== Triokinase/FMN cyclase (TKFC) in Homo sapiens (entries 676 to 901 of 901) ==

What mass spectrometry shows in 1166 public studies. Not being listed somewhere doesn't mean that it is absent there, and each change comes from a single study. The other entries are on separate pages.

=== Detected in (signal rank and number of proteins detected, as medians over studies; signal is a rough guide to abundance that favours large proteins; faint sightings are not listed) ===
PEO1 cells: rank 4000 of 6300 (1 study)
astrocytes: rank 3800 of 5600 (1 study)
astrocytes (Homo sapiens with Human immunodeficiency virus 1 with Severe acute respiratory syndrome coronavirus 2): rank 3800 of 5600 (1 study)
HEL cells: rank 3800 of 5500 (1 study)
IMR-90 cells: rank 4700 of 7500 (1 study)
cardiac organoids: rank 4600 of 6600 (1 study)
T-ALL cells: rank 4900 of 7500 (1 study)
Flp-In T-REx 293 cells: rank 5700 of 8300 (1 study)

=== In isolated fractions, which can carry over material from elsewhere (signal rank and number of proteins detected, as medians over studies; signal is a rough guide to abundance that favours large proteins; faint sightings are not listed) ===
primary hepatocytes, culture medium: rank 57 of 870 (1 study)
liver, RIPA-soluble fraction: rank 130 of 2200 (1 study)
HepG2 cells, culture medium: rank 95 of 1100 (1 study)
LNCaP cells, extracellular vesicles: rank 180 of 3800 (1 study)
liver, S9 fraction: rank 89 of 850 (1 study)
liver, low-speed pellet: rank 210 of 3600 (1 study)
PC-3 cells, extracellular vesicles: rank 230 of 3600 (1 study)
liver, microsomes: rank 230 of 3800 (1 study)
liver, mitochondria: rank 110 of 480 (1 study)
seminal plasma, extracellular vesicles: rank 270 of 2200 (1 study)
MIHA cells, extracellular vesicles: rank 240 of 1800 (1 study)
kidney tubulointerstitium, extracellular matrix-enriched fraction: rank 220 of 1500 (1 study)
liver, RIPA-insoluble fraction: rank 240 of 1600 (1 study)
glomerulus, extracellular matrix-enriched fraction: rank 220 of 1100 (1 study)
glomerulus, cellular fraction: rank 340 of 2300 (1 study)
urine, extracellular vesicles: rank 300 of 1700 (6 studies, 180 to 660)
LS1034 cells, culture medium: rank 580 of 5700 (1 study)
blood, depleted of abundant proteins: rank 260 of 1100 (1 study)
amniotic fluid, extracellular vesicles: rank 610 of 4100 (2 studies, 360 to 870)
angular gyrus, sarkosyl-insoluble fraction: rank 680 of 4000 (1 study)
neutrophils, cytosol: rank 420 of 1500 (1 study)
MCF-7 cells, extracellular vesicles: rank 520 of 2300 (2 studies, 490 to 540)
kidney tubulointerstitium, cellular fraction: rank 490 of 2000 (1 study)
HCT116 cells, cytoplasm: rank 600 of 3000 (2 studies, 570 to 640)
retina, RIPA buffer extract: rank 780 of 4600 (1 study)
spinal cord, synaptoneurosomes: rank 890 of 5500 (1 study)
Huh7 cells, cytoplasm: rank 920 of 5700 (1 study)
white matter, extracellular vesicles: rank 770 of 3500 (1 study)
plasma cells, cell surface: rank 800 of 3500 (1 study)
HBEC34-KT cells, culture medium: rank 1000 of 5000 (1 study)
pancreatic cancer cell lines, cell surface: rank 890 of 3600 (1 study)
fibroblasts, cytosol (Homo sapiens with Murine respirovirus): rank 1200 of 5900 (1 study)
fibroblasts, cytosol: rank 1200 of 6100 (1 study)
AMO-1 cells, cell surface: rank 1000 of 3400 (1 study)
retina, lysis buffer extract: rank 1300 of 4400 (1 study)
brain white matter, myelin: rank 1300 of 4600 (1 study)

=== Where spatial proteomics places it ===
cytosol: U2OS cells, Flp-In 293 cells, HEK293 cells, SGBS preadipocytes, THP-1 cells, iNeurons, iPSC-CMs, A549 cells

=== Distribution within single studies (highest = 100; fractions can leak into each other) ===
MCF7 cells 100, SK-BR-3 cells 71, LCC2 cells 53, HCC70 cells 47, down to BT-549 cells 22
T47D cells 100, MCF7 cells 49, MDA-MB-157 cells 30, BT-20 cells 25, down to SUM149PT cells 18
MDA-MB-453 cells 100, SUM185PE cells 51, MDA-MB-468 cells 46, HCC1937 cells 42, down to BT-549 cells 24
hepatocytes 100, Kupffer cells 7, liver sinusoidal endothelial cells 1, hepatic stellate cells 1
embryoid bodies 100, foreskin fibroblasts 51, induced pluripotent stem cells 46
HT-29 cells 100, induced pluripotent stem cells 56, RKO cells 53
embryoid bodies 100, embryonic stem cells 73, foreskin fibroblasts 54
embryoid bodies 100, embryonic stem cells 57, foreskin fibroblasts 55
MM1 cells 100, ML-2 cells 93, MV4-11 cells 78, SD-1 cells 76, down to U-937 cells 5
A375 cells 100, SH-4 cells 34, G-361 cells 30, SK-MEL-1 cells 29, down to RPMI-7951 cells 20
KARPAS-45 cells 100, COG-LL-394h cells 93, MHH-CALL-2 cells 92, COG-LL-356h cells 91, down to RPMI-8402 cells 30
COR-L24 cells 100, TT cells 92, SU.86.86 cells 7, KYSE-270 cells 7
NUGC cells 100, MKN cells 32, HFE cells 20
HCT116 cells 100, U2OS cells 44, HEK293T cells 40, RPE1 cells 31
HepG2 cells 100, Huh7 cells 18, SNU-182 cells 17, PLC/PRF/5 cells 15, down to PH5CH hepatocytes 3
MCF7 cells 100, NCI-H2030 cells 73, SK-MEL-147 cells 43, Jurkat cells 38, down to BLM cells 21
AsPC-1 cells 100, Panc 10.05 cells 83, HPAC cells 65, PANC-1 cells 54, down to SW1990 cells 33
HepG2 cells 100, Huh7 cells 18, SNU-182 cells 17, PLC/PRF/5 cells 15, down to PH5CM-LTb1 cells 2
red blood cells 100, reticulocytes 56, bone marrow reticulocytes 28
fractions of neural stem cells: cytosol 100, whole 96, nucleus 39
MOLM-16 cells 100, NOMO-1 cells 39, K562 cells 27
terminal ileum 100, distal colon 1, proximal colon 1

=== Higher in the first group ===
6 Gy irradiation (48 h) vs untreated, in PBRM1 knockout cells — human 1BR3-hTERT immortalized fibroblasts — 1.4-fold (n=2)
22Rv1 prostate cancer cells vs benign RWPE-1 cells, both in MEM — human 22Rv1 prostate cancer cells vs human RWPE-1 benign prostate epithelial cells — 2.2-fold (n=3)
7 days storage vs immediate processing, citrate tube — large extracellular vesicles isolated from blood plasma of healthy adults — quantified only in Citrate 7 d (n=3)
SARS-CoV-2 infection (24 h) vs mock — human Calu-3 cells — 1.4-fold (n=3)
hESC-macrophage engraftment vs no macrophages, day 3 — engineered cardiac microtissues from human embryonic stem cell-derived cardiomyocytes and fibroblasts — 1.9-fold (n=7)
Torin vs DMSO — cultured human cells (FamC set) — 1.4-fold (n=4)
Torin vs DMSO — cultured human cells (FamB set) — 1.3-fold (n=4)
conversion into adipocyte-like cells vs non-converted fibroblasts — normal human dermal fibroblasts cultured in vitro — 2.6-fold (n=6)
30 days of differentiation vs undifferentiated stem cells — human neocortex-derived neuroepithelial stem cell cultures — 3.3-fold (n=3)
60 days of differentiation vs undifferentiated stem cells — human neocortex-derived neuroepithelial stem cell cultures — 2.5-fold (n=3)
90 days of differentiation vs undifferentiated stem cells — human neocortex-derived neuroepithelial stem cell cultures — 4.6-fold (n=3)
120 days of differentiation vs undifferentiated stem cells — human neocortex-derived neuroepithelial stem cell cultures — 2.7-fold (n=2)
embryoid bodies vs iPSCs — embryoid bodies differentiated from human hi12 iPSCs vs human hi12 induced pluripotent stem cells — 2.1-fold (n=3)
embryoid body differentiation vs undifferentiated stem cells — embryoid bodies differentiated from human H9 embryonic stem cells vs human H9 embryonic stem cells — 1.3-fold (n=3)
embryoid body differentiation vs undifferentiated stem cells — embryoid bodies differentiated from human HS980 embryonic stem cells vs human HS980 embryonic stem cells — 1.7-fold (n=3)
filaggrin shRNA knockdown vs scrambled shRNA control — human HaCaT keratinocyte cells transduced with lentiviral shRNA — 1.7-fold (n=4)
gefitinib-resistant HCC827/GR vs parental HCC827 — human HCC827 lung adenocarcinoma cells — 1.6-fold (n=3)
ATP5MG-tFT expression vs no fusion protein — human HEK293 Flp-In T-REx cells — quantified only in ATP5MG-tFT (n=4)
cysteine-free medium vs complete medium (24 h) — human HEK293T cells — 1.6-fold (n=4)
HNF4A DNA-binding domain deletion vs wild type, at day 9 — hepatic progenitor cells (day 9 of differentiation) derived from human embryonic stem cells — 1.8-fold (n=4)
HNF4A DNA-binding domain deletion vs wild type, at day 16 — immature hepatocytes (day 16 of differentiation) derived from human embryonic stem cells — 2.5-fold (n=4)
sodium butyrate (0.5 mM, 5 days) vs undifferentiated — human HL-60 clone 15 cells — 1.6-fold (n=4)
miR-940 overexpression vs control pre-miR transfection — human HT-1080 fibrosarcoma cells — 1.8-fold (n=4)
50 µM mitragynine (24 h) vs DMSO vehicle — human HT-29 colorectal adenocarcinoma cells — quantified only in 50 µM mitragynine (n=5)
ionizing radiation-induced senescence vs proliferating cells — human hTERT RPE-1 retinal pigment epithelial cells — 1.8-fold (n=4)
serum starvation (0.01% FBS, 1 day) vs complete medium — proliferative early-passage human IMR90 lung fibroblasts — 1.9-fold (n=3)
day 2 vs day 0 of neuronal differentiation — H9 human embryonic stem cells differentiating into induced neurons by NGN2 induction — 1.4-fold (n=2)
day 4 vs day 0 of neuronal differentiation — H9 human embryonic stem cells differentiating into induced neurons by NGN2 induction — 2.3-fold (n=2)
day 6 vs day 0 of neuronal differentiation — H9 human embryonic stem cells differentiating into induced neurons by NGN2 induction — 2.1-fold (n=2)
day 8 vs day 0 of neuronal differentiation — H9 human embryonic stem cells differentiating into induced neurons by NGN2 induction — 2.3-fold (n=2); this study has 2 more such comparisons
9 days of differentiation vs undifferentiated iPSCs — human iPSC-derived NGN2-induced glial-free excitatory neurons (igNeurons) differentiated from iPSCs — 1.7-fold (n=3)
day 7 of neuronal induction vs undifferentiated iPSCs — human iPSC-derived cells carrying doxycycline-inducible NGN2, cultured feeder-free — 1.9-fold (n=3)
iPSC 201B7 vs parental dermal fibroblasts — human induced pluripotent stem cells 201B7 vs human dermal fibroblasts HDF1388 in culture — 1.7-fold (n=3)
day 3 of neuronal differentiation vs undifferentiated iPSCs — human KOLF2.1J iPSCs differentiated into neurons in culture — 1.7-fold (n=5)
basal-out suspension culture vs Matrigel culture, both in differentiation medium for 6 days — human jejunal enteroids derived from adult stem cells — 3.9-fold (n=4)
apical-out suspension culture vs Matrigel culture, both in differentiation medium for 6 days — human jejunal enteroids derived from adult stem cells — 4.9-fold (n=4)
chronic BRAF-inhibitor resistant vs parental, both DMSO-treated — human K029A melanoma cells — 2.4-fold (n=3)
PMA vs untreated, in SNORD127-inactivated cells — human K562 cells with SNORD127 gene inactivated — 1.8-fold (n=3)
PMA vs untreated, in SNORD91A-inactivated cells — human K562 cells with SNORD91A gene inactivated — 1.5-fold (n=4)
differentiation day 2 (48 h) vs proliferating myoblasts (day -1) — immortalized human KM155C25 skeletal muscle satellite cells — 1.5-fold (n=3)
differentiation day 3 (72 h) vs proliferating myoblasts (day -1) — immortalized human KM155C25 skeletal muscle satellite cells — 1.7-fold (n=3)
differentiation day 4 (96 h) vs proliferating myoblasts (day -1) — immortalized human KM155C25 skeletal muscle satellite cells — 1.8-fold (n=3)
hepatocellular carcinoma vs intrahepatic cholangiocarcinoma on normal liver — fresh-frozen tumour tissue from patients with liver or bile duct cancers — 5.5-fold (n=6)
LNCaP prostate cancer cells vs benign RWPE-1 cells, both in MEM — human LNCaP prostate cancer cells vs human RWPE-1 benign prostate epithelial cells — 3.9-fold (n=3)
day 15 of differentiation vs day 0, wild type — human LUHMES cells differentiated towards neurons in culture — 1.7-fold (n=3)
fibrotic honeycomb airways vs non-fibrotic control airways — airway cells laser-microdissected from human lung tissue sections — 1.7-fold (n=6)
STARD7 shRNA knockdown vs control shRNA — human MCF7 breast cancer cells — 1.7-fold (n=3)
radioresistant vs parental (radiosensitive) — human MDA-MB-231 triple-negative breast cancer cells — 3-fold (n=3)
day 21 neural stem cells vs day 0 iPSCs — 3D neural stem cell spheroids derived from human SBAD2 iPSCs by neural induction vs human SBAD2 induced pluripotent stem cells — 1.6-fold (n=5)
DOT1L inhibitor plus EZH2 inhibitor vs DMSO — human OCI-Ly18 diffuse large B cell lymphoma cells — 1.6-fold (n=4)
DOT1L inhibitor plus EZH2 inhibitor vs DMSO — human OCI-Ly8 diffuse large B cell lymphoma cells — 1.7-fold (n=4)
MEK inhibitor (72 h) vs DMSO — human high-grade serous ovarian cancer cells — 1.6-fold (n=3)
RMC-7977 (168 h) vs DMSO — human PANC-1 pancreatic cancer cells — 1.5-fold (n=3)
PC3 prostate cancer cells vs benign RWPE-1 cells, both in MEM — human PC3 prostate cancer cells vs human RWPE-1 benign prostate epithelial cells — 1.6-fold (n=3)
ZNF217 knockout vs wild type — human RC-K8 lymphoma cell clones — 1.3-fold (n=4)
erythrocytes vs circulating reticulocytes — human erythrocytes isolated from peripheral blood vs human circulating reticulocytes isolated from peripheral blood — 1.9-fold (n=4)
day 8 vs day 0 of neuronal induction, 2D culture — human ReNcell neural stem cells differentiated into neurons — 1.7-fold (n=2)
day 18 vs day 0 of neuronal induction, 2D culture — human ReNcell neural stem cells differentiated into neurons — 1.7-fold (n=2)
KSR1 knockout vs parental — human SK-MEL-239 BRAF V600E melanoma cells — 2.8-fold (n=3)
periprosthetic joint infection vs non-infectious arthroplasty failure — sonicate fluid from arthroplasty components removed at revision surgery from people — 3.2-fold (n=24)
SW620 vs SW480 cells — human SW620 colorectal adenocarcinoma cells vs human SW480 colorectal adenocarcinoma cells — 1.5-fold (n=3)
semantic dementia vs non-demented controls — laser-microdissected grey matter of temporal cortex from human post-mortem brain — 1.6-fold (n=22)
early-onset Alzheimer's disease vs age-matched cognitively unimpaired younger controls — post-mortem middle temporal lobe grey matter from human donors — 1.5-fold (n=11)
Sertoli cell only syndrome vs obstructive azoospermia with normal spermatogenesis — formalin-fixed paraffin-embedded testis biopsies from men with azoospermia — 2.1-fold (n=9)
2% DMSO vs N2B27 medium without DMSO — human naive pluripotent stem cells differentiated in 2D culture toward trophectoderm — 2.5-fold
reconditioning with whole blood vs decellularized — tissue-engineered human veins — 2.7-fold (n=15)
etoposide-resistant WERI-ETOR vs parental WERI-RB1 — human WERI-RB1 retinoblastoma cells — 1.6-fold (n=5)

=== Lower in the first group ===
CR-1-31-B (10 nM, 36 h) vs DMSO — human A375 melanoma cells — 1.7-fold (n=4)
BRAF-inhibitor-resistant A375R vs parental A375, both DMSO-treated — BRAF-inhibitor-resistant human A375R melanoma cells selected with PLX4032 vs human A375 melanoma cells — 1.6-fold (n=4)
term vs second trimester gestation — extracellular vesicles isolated from human amniotic fluid — 5.8-fold (n=6)
EBV infection (2 days) vs uninfected — primary B cells isolated from human peripheral blood and cultured — 1.6-fold (n=3)
EBV infection (4 days) vs uninfected — primary B cells isolated from human peripheral blood and cultured — 2.1-fold (n=3)
EBV infection (7 days) vs uninfected — primary B cells isolated from human peripheral blood and cultured — 2.2-fold (n=3)
EBV infection (14 days) vs uninfected — primary B cells isolated from human peripheral blood and cultured — 1.9-fold (n=3)
EBV infection (28 days) vs uninfected — primary B cells isolated from human peripheral blood and cultured — 1.6-fold (n=3)
ARDS vs healthy control — sorted CD14++CD16- classical blood monocytes of adults — 2.7-fold (n=4)
bone marrow (immature) reticulocytes vs circulating reticulocytes — human bone marrow reticulocytes vs human circulating reticulocytes isolated from peripheral blood — 1.9-fold (n=4)
alpha variant SARS-CoV-2 (7 days) vs not infected — human Calu-3 lung adenocarcinoma cells — 1.5-fold (n=3)
toxic epidermal necrolysis vs healthy skin — pan-cytokeratin-positive keratinocytes laser-microdissected from FFPE skin biopsies of people — 1.8-fold (n=5)
BRG1 knockout after 8 months vs early time point — human HCT116 colorectal cancer cells — 1.7-fold (n=2)
CSC-enriched spheroids in serum-free 3D culture vs adherent parental cells in serum-containing medium — human HCT116 colorectal cancer cells — 1.9-fold (n=3)
chronic heat stress 39 °C for 1 day vs 37 °C, wild type — human HEK293T cells — 1.6-fold (n=3)
cPDS vs untreated — human HEK293T cells — 1.6-fold (n=5)
serum-free substitute vs fetal bovine serum at seeding, 1 week culture — 3D spheroids of primary human hepatocytes — 1.9-fold (n=4)
HCMV infection (72 h) vs mock, in wild-type cells — human HFF-1 foreskin fibroblasts — 1.7-fold (n=4)
HCMV infection (72 h) vs mock, in ZAP knockout cells — human HFF-1 foreskin fibroblasts — 1.7-fold (n=4)
MG132 (from 2 h after infection) vs no MG132, in vaccinia virus infection at 12 h — human HFFF-TERT fibroblasts — 1.4-fold (n=3)
narciclasine (24 h) vs DMSO — human HMC3 microglial cells — 1.9-fold (n=3)
10 µM DUBTAC A1 (48 h) vs DMSO — human Huh7 cells — 1.6-fold (n=3)
ATG12 knockout vs wild type — day-12 induced neurons derived from human H9 embryonic stem cells — 1.3-fold (n=3)
lesional vs non-lesional skin of psoriasis patients — laser-microdissected inner epidermis (excluding stratum corneum) of human skin biopsies — 1.6-fold (n=8)
lesional psoriasis skin vs healthy control skin — laser-microdissected inner epidermis (excluding stratum corneum) of human skin biopsies — 1.5-fold (n=8)
day 60 vs day 5 of maturation, wild type — human iPSC-derived cardiomyocytes — 4.7-fold (n=3)
day 60 vs day 5 of maturation, cTnC D65A mutant — human iPSC-derived cardiomyocytes — 3.1-fold (n=3)
day 5 vs day 3 of doxycycline-induced NGN3 differentiation — human NGN3-inducible iPSC-derived neurons (NGN3m line) differentiated in culture — 1.5-fold (n=3)
day 7 of differentiation vs day 0 iPSCs — human Ff-I01 iPSCs differentiated into hepatocyte-like cells in 2D culture — 2.2-fold (n=3)
day 9 of differentiation vs day 0 iPSCs — human Ff-I01 iPSCs differentiated into hepatocyte-like cells in 2D culture — 2-fold (n=3)
day 11 of differentiation vs day 0 iPSCs — human Ff-I01 iPSCs differentiated into hepatocyte-like cells in 2D culture — 2.5-fold (n=3)
day 13 of differentiation vs day 0 iPSCs — human Ff-I01 iPSCs differentiated into hepatocyte-like cells in 2D culture — 2.8-fold (n=3); this study has 2 more such comparisons
erdafitinib-resistant vs parental — human JMSU1 bladder cancer cells — 1.6-fold (n=3)
chromophobe renal cell carcinoma tumour vs adjacent healthy kidney tissue — adjacent non-tumour kidney tissue from patients with chromophobe renal cell carcinoma — 45-fold (n=10)
polyomavirus BK nephropathy vs stable graft function control — formalin-fixed paraffin-embedded kidney transplant biopsies from patients — 5.2-fold (n=5, technical repeats)
hepatocellular carcinoma tumor vs adjacent non-tumor tissue — liver tissue from patients with hepatocellular carcinoma — 7.4-fold (n=124)
hepatocellular carcinoma tumor vs matched adjacent non-tumor tissue — liver tissue of hepatocellular carcinoma patients — 6.4-fold (n=8)
lymphocyte-rich hepatocellular carcinoma vs adjacent normal tissue — formalin-fixed paraffin-embedded liver tissue from patients with hepatocellular carcinoma — 3.3-fold (n=13)
hepatocellular carcinoma tumor vs adjacent non-tumorous liver — immune cell-depleted cell pellets (tumor, hepatocyte and stromal cells) from liver tissue of patients with hepatocellular carcinoma — 6.3-fold (n=29)
severe alcohol-related hepatitis vs healthy liver — RIPA-soluble protein fraction of human liver tissue — 17-fold (n=11)
alcohol-related cirrhosis vs healthy liver — RIPA-soluble protein fraction of human liver tissue — 3-fold (n=11)
severe alcohol-related hepatitis vs alcohol-related cirrhosis — RIPA-soluble protein fraction of human liver tissue — 5.8-fold (n=12)
severe alcohol-related hepatitis vs healthy liver — RIPA-insoluble protein fraction of human liver tissue — 15-fold (n=11)
severe alcohol-related hepatitis vs alcohol-related cirrhosis — RIPA-insoluble protein fraction of human liver tissue — 3.4-fold (n=11)
tamoxifen-resistant (TAMR) vs parental, both serum-starved and unstimulated — human MCF7 breast cancer cells — 1.7-fold (n=3)
CPYPP (10 µM, 24 h) vs untreated — human MDA-MB-435 cells — 2.1-fold (n=2)
neural progenitor cells vs pluripotent stem cells — neural progenitor cells differentiated from human induced pluripotent stem cells vs human induced pluripotent stem cells — quantified only in iPSC (n=6)
pancreatoblastoma vs normal — formalin-fixed paraffin-embedded pancreas tissue from people — 1.6-fold (n=9)
500 nM brequinar (7 days) vs DMSO — human PaTu-8902 pancreatic cancer cells — 1.6-fold (n=3)
long-term zinc treatment vs untreated — human PC-3 prostate cancer cells — 1.9-fold (n=3)
signet ring carcinoma cells vs non-cancerous epithelial cells — laser-microdissected cells from formalin-fixed prostate tissue of a patient with signet ring cell carcinoma — 2.1-fold (n=3)
48 h after enzymatic dissociation vs undissociated monolayer — human induced pluripotent stem cell-derived retinal pigment epithelium monolayers — 1.4-fold (n=3)
palbociclib alone (enlarged) vs palbociclib plus Torin1 for 6 days — human RPE1 cells arrested in G1 with palbociclib — 1.5-fold (n=3)
retinoic acid in 10% FBS for 6 days vs undifferentiated — human SH-SY5Y neuroblastoma cells — 1.8-fold (n=3)
retinoic acid then retinoic acid plus TPA in 10% FBS for 6 days vs undifferentiated — human SH-SY5Y neuroblastoma cells — 1.7-fold (n=3)
retinoic acid in 3% FBS for 6 days vs undifferentiated — human SH-SY5Y neuroblastoma cells — 1.6-fold (n=3)
oxaliplatin vs untreated, both with OGT knockdown — human SW620 colorectal cancer cells — 2.3-fold (n=3)
squamous cell carcinoma vs basal cell carcinoma — tumour interstitial fluid from human skin tumour biopsies — 2.9-fold (n=7)
CPSF6 knockdown vs non-silencing control, both at 37 °C — human U-2 OS osteosarcoma cells — 1.6-fold (n=4)
CPSF6 knockdown vs non-silencing control, both at 39 °C — human U-2 OS osteosarcoma cells — 1.9-fold (n=4)
TBXT-inhibiting DARPin D4 vs control DARPin E3_5, both with non-targeting sgRNA — human UM-Chor1 chordoma cells expressing Cas9 — 2.5-fold (n=3)
TBXT-inhibiting DARPin D4 vs control DARPin E3_5, both with IGFBP3 knockout — human UM-Chor1 chordoma cells expressing Cas9 — 1.9-fold (n=3)
recipients 4 weeks after transplantation vs donors before transplantation — urine of people in living kidney transplantation — 2.9-fold (n=23)
recipients 1 year after transplantation vs donors before transplantation — urine of people in living kidney transplantation — 5-fold (n=4)

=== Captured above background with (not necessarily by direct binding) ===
AIFM1-HA pull-down vs mock — anti-HA pull-downs from human HEK293T AIFM1 knockout cells — quantified only in AIFM1-HA (n=4)
3D spheroids (tumor-initiating cell enriched) vs 2D culture — human L3.6pl pancreatic cancer cells — 1.5-fold (n=2)

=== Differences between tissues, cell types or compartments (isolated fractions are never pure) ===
primary adipocytes vs stromal vascular fraction — Homo sapiens — 1.6-fold higher (n=7)
density fraction 4 (endo-lysosomal-enriched EVs) vs fraction 1 (plasma membrane-enriched EVs) — extracellular vesicles isolated by density gradient from postmortem brain tissue of individuals with Alzheimer's disease — 1.7-fold lower (n=8)
density fraction 7 (mitochondria-enriched EVs) vs fraction 4 (endo-lysosomal-enriched EVs) — extracellular vesicles isolated by density gradient from postmortem brain tissue of individuals with Alzheimer's disease — 2.3-fold lower (n=8)
density fraction 8 vs fraction 1 — extracellular vesicles isolated by density gradient from postmortem brain tissue of individuals with Alzheimer's disease — 3.6-fold lower (n=5)
milk fat globule membrane fraction vs intact milk fat globules — washed milk fat globules from human breast milk — 2.6-fold lower (n=12)
cancer-associated fibroblasts vs cancer cell lines — Homo sapiens — 2.6-fold lower (n=3)
nucleus vs cytosol, resting cells — Homo sapiens CD4+ T cells — 6.2-fold lower (n=3)
membrane/organelle fraction vs cytosol, resting cells — Homo sapiens CD4+ T cells — 4.4-fold lower (n=3)
CD8+ T cells vs B cells — Homo sapiens — 3.2-fold lower (n=4)
isolated cerebral vessels vs bulk cortical tissue — cortical brain tissue of healthy adult humans — 2.5-fold lower (n=4)
foreskin fibroblasts vs H9 embryonic stem cells — Homo sapiens — 1.3-fold lower (n=3)
nuclear fraction vs cytoplasmic fraction — Homo sapiens HEK293F cells — 6.8-fold lower (n=4)
hepatic stellate cells vs hepatocytes — Homo sapiens — 140-fold lower (n=3)
HepG2 cells vs PH5CH hepatocytes — Homo sapiens — 32-fold higher (n=3)
HLE cells vs PH5CH hepatocytes — Homo sapiens — 2.1-fold higher (n=3)
HT-29 cells vs iPSCs — Homo sapiens — 1.8-fold higher (n=3)
neurites vs somata, wild-type ZNF804A — Homo sapiens iPSC-derived cortical neurons — 1.7-fold higher (n=5)
liver sinusoidal endothelial cells vs hepatocytes — Homo sapiens — 91-fold lower (n=3)
MCF-7 vs HEK293 cells — Homo sapiens — 6.6-fold higher (n=3)
monocytes vs CD8+ T cells — Homo sapiens — 1.9-fold higher (n=4)
extracellular vesicle fraction vs soluble factor fraction — serum-free conditioned medium of human MRC5 lung fibroblasts — 59-fold higher (n=5)
nucleus vs whole cell input — human neural stem cells — 2.3-fold lower (n=4)
nucleus vs cytosol — human neural stem cells — 2.6-fold lower (n=4)
stroma vs tumor epithelium — Homo sapiens — 1.9-fold lower (n=15)
PC3 vs 22RV1 cells, both vehicle controls in full medium — Homo sapiens — 3-fold lower (n=2)
small extracellular vesicles vs cell lysate — human SW480 colorectal cancer cells — 2-fold lower (n=3)